## TMEM51 Transmembrane protein 51 in Homo sapiens

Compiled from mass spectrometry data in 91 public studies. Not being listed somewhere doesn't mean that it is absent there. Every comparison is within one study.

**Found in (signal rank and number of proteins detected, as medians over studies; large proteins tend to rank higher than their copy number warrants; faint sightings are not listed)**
  DKFZ-BT40 cells — no. 2600 of 5600 (1 study)
  cholangiocytes — no. 3200 of 7500 (1 study)
  pancreatic islets — no. 2800 of 4700 (1 study)
  SW480 cells — no. 3300 of 6400 (2 studies)
  jejunal enterocytes — no. 3300 of 6200 (1 study)
  iPSC-derived retinal pigment epithelium — no. 3700 of 7600 (1 study)
  DKFZ-BT66 cells — no. 3300 of 5700 (1 study)
  differentiated neural progenitor cells — no. 3400 of 5900 (1 study)
  proximal tubular epithelial cells — no. 3500 of 6400 (1 study)
  HFFF-TERT fibroblasts (Homo sapiens with human cytomegalovirus) — no. 4000 of 7300 (1 study)
  pancreas — no. 3800 of 6300 (2 studies, 3500 to 4100)
  KM12C cells — no. 4100 of 6800 (1 study)
  KM12SM cells — no. 4200 of 6700 (1 study)
  SU.86.86 cells — no. 4700 of 7900 (1 study)
  pancreatic neuroendocrine neoplasm — no. 4400 of 7000 (1 study)
  kidney tubulointerstitium — no. 4300 of 6800 (1 study)
  colon organoids — no. 4600 of 7500 (1 study)
  melanoma cells — no. 4600 of 7400 (1 study)
  colon goblet cells — no. 4400 of 6800 (1 study)
  HCT116 cells — no. 4900 of 8300 (1 study)
  jejunal enteroids — no. 4500 of 6700 (1 study)
  A549 cells — no. 5000 of 8100 (5 studies, 4100 to 5100)
  PSN1 cells — no. 5300 of 8900 (1 study)
  pancreatic tumor — no. 5300 of 8200 (2 studies, 5300 to 5400)
  PANC-1 cells — no. 5500 of 8600 (1 study)
  22Rv1 cells — no. 5100 of 7300 (1 study)
  MCF10A cells — no. 5300 of 7800 (2 studies, 4200 to 6400)
  HepG2 cells — no. 5700 of 9000 (2 studies, 5000 to 6500)
  kidney endothelial cells — no. 5600 of 8500 (1 study)
  lung endothelial cells — no. 5700 of 8500 (1 study)
  Merkel cell carcinoma xenograft tumor (Homo sapiens with Mus musculus) — no. 6500 of 11000 (1 study)
  HUVEC — no. 5800 of 8500 (1 study)
  blood outgrowth endothelial cells — no. 5800 of 8300 (1 study)
  trophectoderm-like cells — no. 5900 of 8600 (1 study)
  MCF7 cells — no. 6100 of 8900 (1 study)
  prostate cancer cells — no. 6500 of 9600 (1 study)
  kidney tubular epithelial cells — no. 6400 of 9200 (1 study)
  iPSC-derived cardiomyocytes — no. 7200 of 11000 (1 study)
  1321N1 cells — no. 7400 of 11000 (1 study)
  SK-MEL-28 cells — no. 7500 of 11000 (1 study)

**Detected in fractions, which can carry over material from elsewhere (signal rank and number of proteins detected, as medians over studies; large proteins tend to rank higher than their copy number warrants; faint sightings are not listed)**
  A549 cells, early endosomes (Homo sapiens with Influenza A virus) — no. 630 of 7400 (1 study)
  A549 cells, late endosomes (Homo sapiens with Influenza A virus) — no. 760 of 7200 (1 study)
  neuroblastoma xenograft, plasma membrane — no. 1200 of 4400 (1 study)

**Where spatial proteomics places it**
  plasma membrane — HFFF2 cells, HCC827 cells, NCI-H322 cells, U251 cells, HEK293 cells, THP-1 cells

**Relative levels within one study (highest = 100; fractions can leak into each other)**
  soft tissue cancer cell lines 100, upper aerodigestive tract cancer cell lines 58, kidney cancer cell lines 56, pancreas cancer cell lines 51, down to haematopoietic and lymphoid cancer cell lines 12
  HCC70 cells 100, HCC1937 cells 39, HCC1187 cells 32, HCC1954 cells 31, down to LCC2 cells 19
  HCC1937 cells 100, MDA-MB-468 cells 42, BT-549 cells 32, MDA-MB-453 cells 26, down to HCC2157 cells 16
  fractions of trophectoderm stem cells: extracellular vesicles 100
  SK-N-AS cells 100, CAL-33 cells 90, HEK293T cells 12
  fractions of MDA-MB-231 cells: small extracellular vesicles 100, blebbisomes 37, motile vesicles 8

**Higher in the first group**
  vemurafenib (24 h) vs untreated, in human A375 melanoma cells: 3x (n=3)
  gefitinib (48 h) vs untreated, both with control siRNA, in human A431 epidermoid carcinoma cells: 1.3x (n=3)
  Torin plus ATR inhibitor vs Torin alone, in cultured human cells (FamC set): 1.4x (n=4)
  Sendai virus (8 h) vs uninfected, in human fibroblast cells: 1.6x (n=2)
  gefitinib-resistant HCC827/GR vs parental HCC827, in human HCC827 lung adenocarcinoma cells: 1.6x (n=3)
  LYSET knockout vs wild type, in lysosomes purified from human HEK293T cells: 3.7x (n=3)
  Torin2 (24 h) vs DMSO, in human HMC3 microglial cells: 3.8x (n=3)
  RSL3 vs vehicle (DMSO), in human HT-1080 fibrosarcoma cells: 1.6x (n=3)
  10 mM FAC vs untreated, in human Huh7 hepatoma cells: 1.9x (n=4)
  10 mM FAC with copper vs untreated, in human Huh7 hepatoma cells: 2.4x (n=4)
  serum starvation (0.01% FBS, 1 day) vs complete medium, in proliferative early-passage human IMR90 lung fibroblasts: 1.7x (n=3)
  day 11 of differentiation vs day 0 iPSCs, in human Ff-I01 iPSCs differentiated into hepatocyte-like cells in 2D culture: 2.1x (n=3)
  day 13 of differentiation vs day 0 iPSCs, in human Ff-I01 iPSCs differentiated into hepatocyte-like cells in 2D culture: 5.1x (n=3)
  day 17 of differentiation vs day 0 iPSCs, in human Ff-I01 iPSCs differentiated into hepatocyte-like cells in 2D culture: 9.6x (n=2)
  day 21 of differentiation vs day 0 iPSCs, in human Ff-I01 iPSCs differentiated into hepatocyte-like cells in 2D culture: 8.8x (n=3)
  ALKAL2 (24 h) vs untreated, in human NB1 neuroblastoma cells: 1.6x (n=2)
  500 nM brequinar (7 days) vs DMSO, in human PaTu-8902 pancreatic cancer cells: 1.4x (n=3)
  differentiated vs undifferentiated, wild type, in human SH-SY5Y neuroblastoma cells: 2x (n=3)
  retinoic acid in 10% FBS for 6 days vs undifferentiated, in human SH-SY5Y neuroblastoma cells: 2.1x (n=3)
  retinoic acid in 3% FBS for 6 days vs undifferentiated, in human SH-SY5Y neuroblastoma cells: 2.2x (n=3)
  CDS2 knockout vs control sgRNA, in human SK-MEL-2 melanoma cells: 1.7x (n=4)

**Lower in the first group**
  22Rv1 prostate cancer cells vs benign RWPE-1 cells, both in MEM, in human 22Rv1 prostate cancer cells vs human RWPE-1 benign prostate epithelial cells: 5.8x (n=3)
  riboflavin-deficient vs 1 µM riboflavin medium, 144 h, in human A375 melanoma cells: 3.2x (n=5)
  Torin vs DMSO, in cultured human cells (FamC set): 1.4x (n=4)
  HNF4A DNA-binding domain deletion vs wild type, at day 16, in immature hepatocytes (day 16 of differentiation) derived from human embryonic stem cells: quantified only in Day 16 WT (n=4)
  diclofenac vs DMSO vehicle, in human HepG2 hepatoma cells: 1.5x (n=3)
  vaccinia virus infection (18 h) vs mock, in human HFFF-TERT fibroblasts, cell-surface glycoprotein enrichment: 1.8x (n=2)
  narciclasine (24 h) vs DMSO, in human HMC3 microglial cells: 1.5x (n=3)
  Inflachromene (5 days) vs untreated, in proliferative early-passage human IMR90 lung fibroblasts: 1.8x (n=3)
  day 3 of neuronal differentiation vs undifferentiated iPSCs, in human KOLF2.1J iPSCs differentiated into neurons in culture: 3.2x (n=5)
  day 7 of neuronal differentiation vs undifferentiated iPSCs, in human KOLF2.1J iPSCs differentiated into neurons in culture: quantified only in day 0 (n=5)
  day 10 of neuronal differentiation vs undifferentiated iPSCs, in human KOLF2.1J iPSCs differentiated into neurons in culture: quantified only in day 0 (n=5)
  day 14 of neuronal differentiation vs undifferentiated iPSCs, in human KOLF2.1J iPSCs differentiated into neurons in culture: quantified only in day 0 (n=5)
  chronic BRAF-inhibitor resistant vs parental, both DMSO-treated, in human K029A melanoma cells: 5.7x (n=3)
  LNCaP prostate cancer cells vs benign RWPE-1 cells, both in MEM, in human LNCaP prostate cancer cells vs human RWPE-1 benign prostate epithelial cells: quantified only in RWPE-1 MEM (n=3)
  ALKAL2 with lorlatinib vs ALKAL2 alone, 24 h, in human NB1 neuroblastoma cells: 1.9x (n=2)
  sotorasib (5 days) vs DMSO, in human pancreatic ductal adenocarcinoma cells: 2.9x (n=3)
  PC3 prostate cancer cells vs benign RWPE-1 cells, both in MEM, in human PC3 prostate cancer cells vs human RWPE-1 benign prostate epithelial cells: quantified only in RWPE-1 MEM (n=3)
  SW620 vs SW480 cells, in human SW620 colorectal adenocarcinoma cells vs human SW480 colorectal adenocarcinoma cells: 1.6x (n=3)

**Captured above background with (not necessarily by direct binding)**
  CD9-TurboID vs cytosolic TurboID, 240 min biotin, in streptavidin pull-downs of biotinylated proteins from CD9-knockout human A549 lung epithelial cells: quantified only in CD9 uninfected 240 min (n=3)
  biotin vs no biotin in MyrPalm-BirA* cells, in streptavidin pull-downs from sucrose-gradient fractions of human cells expressing MyrPalm-BirA*: quantified only in MyrPalm plus biotin (n=3)
  MyrPalm-BirA* with biotin vs non-targeted BirA*, in streptavidin pull-downs from sucrose-gradient fractions of human cells expressing MyrPalm-BirA* vs streptavidin pull-downs from sucrose-gradient fractions of human cells expressing BirA*: quantified only in MyrPalm plus biotin (n=2)
  Kir2.1 wild-type BioID vs transmembrane control BioID, in BirA*-FLAG bait BioID streptavidin pull-downs from human Flp-In T-REx 293 cells: quantified only in Kir2.1 WT (n=3)
  Kir2.1 Δ314-315 mutant BioID vs transmembrane control BioID, in BirA*-FLAG bait BioID streptavidin pull-downs from human Flp-In T-REx 293 cells: quantified only in Kir2.1 mutant (n=3)
  biotinylated glycoproteins vs non-biotinylated background, TECPR2 mutant cells, in cell surface of human 293T cells: quantified only in MUT surface (n=4)

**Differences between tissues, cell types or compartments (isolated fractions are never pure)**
  isolated cerebral vessels vs bulk cortical tissue, in cortical brain tissue of healthy adult humans: 15x higher (n=4)
  nuclear vs cytoplasmic fraction, mock-infected, in Homo sapiens foreskin fibroblasts: 6.1x higher (n=3)
  MoVes vs small EVs, in extracellular vesicles from human MDA-MB-231 breast cancer cells: 12x lower (n=3)
  extracellular vesicle fraction vs soluble factor fraction, in serum-free conditioned medium of human MRC5 lung fibroblasts: quantified only in EV fraction (n=5)
  extracellular vesicles vs whole cell lysate, in Homo sapiens trophectoderm stem cells: quantified only in EVs (n=6)

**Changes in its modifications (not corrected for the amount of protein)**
  S115 phosphorylation (Q9NW97): hypoxia and glucose deprivation vs normoxia and glucose-replete, in human 5637 bladder cancer cells: 1.6x lower (n=3)
  S115 phosphorylation (Q9NW97): DYRK1B-SFB overexpression (doxycycline, 36 h) vs DYRK1B control line, in human RPE1 epithelial cells: 2.2x lower (n=2)
  S133 phosphorylation (Q9NW97): kinase-dead DYRK1A(K188R)-SFB vs wild-type DYRK1A-SFB overexpression, in human RPE-1 retinal pigment epithelial cells: 1.5x lower (n=4)
  S155 phosphorylation (Q9NW97): 10% serum (10 min) vs untreated, in human cardiac myocytes (HCM) in culture: 32x higher (n=4)
  S155 phosphorylation (Q9NW97): 10% serum (10 min) vs untreated, in human HaCaT cells: 52x higher (n=4)
  S155 phosphorylation (Q9NW97): 10% serum (10 min) vs untreated, in human HepG2 cells: 2.3x higher (n=4)
  S163 phosphorylation (Q9NW97): MRTX1257 (72 h) vs DMSO, in human SW837 colorectal cancer cells: 1.4x higher (n=4)
  S182 phosphorylation (Q9NW97): 10% serum (10 min) vs untreated, in human cardiac myocytes (HCM) in culture: 3.9x lower (n=4)
  S182 phosphorylation (Q9NW97): 10% serum (10 min) vs untreated, in human DLD-1 cells: 2.8x lower (n=4)
  S182 phosphorylation (Q9NW97): 10% serum (10 min) vs untreated, in human HaCaT cells: 2.9x lower (n=4)
  S182 phosphorylation (Q9NW97): 14H SGK inhibitor vs DMSO, both with IGF1, in human HEK293 cells: 1.6x lower (n=3)
  S182 phosphorylation (Q9NW97): 10% serum (10 min) vs untreated, in human MIA PaCa-2 cells: 3.3x lower (n=4)
  S182 phosphorylation (Q9NW97): 10% serum (10 min) vs untreated, in human ML-1 cells: 5.1x lower (n=4)
  S182 phosphorylation (Q9NW97): 1 day vs 0 min of differentiation, in human pluripotent stem cells differentiating into cerebral organoids: 1.3x lower (n=4)
  S182 phosphorylation (Q9NW97): 4 days vs 0 min of differentiation, in human pluripotent stem cells differentiating into cerebral organoids: 1.6x lower (n=4)
  S192 phosphorylation (Q9NW97): 10% serum (10 min) vs untreated, in human BT-474 cells: 4.7x lower (n=4)
  S192 phosphorylation (Q9NW97): vvDD-IL2 vaccinia virus infection vs mock, in human PANC-1 pancreatic carcinoma cells: 1.4x higher (n=4)
  S192 phosphorylation (Q9NW97): DYRK1B-SFB overexpression (doxycycline, 36 h) vs DYRK1B control line, in human RPE1 epithelial cells: 1.4x higher (n=2)
  T234 phosphorylation (Q9NW97): 10% serum (10 min) vs untreated, in human BT-474 cells: 3.4x higher (n=4)
  T234 phosphorylation (Q9NW97): 10% serum (10 min) vs untreated, in human cardiac myocytes (HCM) in culture: 2.5x higher (n=4)
  T234 phosphorylation (Q9NW97): 10% serum (10 min) vs untreated, in human DLD-1 cells: 5.9x higher (n=4)
  T234 phosphorylation (Q9NW97): MRTX1257 (24 h) vs DMSO, in human NCI-H358 lung cancer cells: 1.5x lower (n=4)
  T234 phosphorylation (Q9NW97): 10% serum (10 min) vs untreated, in human HaCaT cells: 8.8x higher (n=4)
  T234 phosphorylation (Q9NW97): 10% serum (10 min) vs untreated, in human HepG2 cells: 3x higher (n=4)
  T234 phosphorylation (Q9NW97): 10% serum (10 min) vs untreated, in human ML-1 cells: 3.4x higher (n=4)
  T234 phosphorylation (Q9NW97): cisplatin for 24 h vs untreated, V5 control cells, in human OVCAR5 ovarian cancer cells: quantified only in V5 untreated (n=4)
  T234 phosphorylation (Q9NW97): vvDD-IL2 vaccinia virus infection vs mock, in human PANC-1 pancreatic carcinoma cells: 1.3x higher (n=4)
  T234 phosphorylation (Q9NW97): trametinib (1 µM, 2 h) vs DMSO, in human WM239a melanoma cells stably expressing BRAF V600E: 2.2x lower (n=4)